mapk3 – Mitogen-activated protein kinase in Danio rerio [Q7ZVK8]

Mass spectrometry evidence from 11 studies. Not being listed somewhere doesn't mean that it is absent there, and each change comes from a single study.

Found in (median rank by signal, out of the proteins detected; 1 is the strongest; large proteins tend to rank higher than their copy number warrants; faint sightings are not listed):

• telencephalon  no. 170 of 700 (1 study)
• sperm  no. 700 of 4700 (1 study)
• PAC2 cells  no. 820 of 6400 (1 study)
• gastrointestinal tract  no. 710 of 1700 (1 study)
• ventricle  no. 1400 of 5000 (1 study)
• embryo  no. 1000 of 2700 (2 studies, 560 to 1500)
• atrium  no. 1500 of 5300 (1 study)
• endothelial cells  no. 950 of 2000 (1 study)
• larval trunk  no. 1700 of 5700 (1 study)
• liver  no. 1800 of 5200 (1 study)
• eye  no. 1500 of 2700 (1 study)